Title: Glycine max LOC100781247 Amino_oxidase domain-containing protein

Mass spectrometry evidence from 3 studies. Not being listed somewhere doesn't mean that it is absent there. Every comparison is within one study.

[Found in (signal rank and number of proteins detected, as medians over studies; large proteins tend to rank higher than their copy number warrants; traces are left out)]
- root | #3000 of 5500 (1 study)
- leaf | #3400 of 7200 (1 study)
- alternative protein food | #2700 of 4300 (1 study)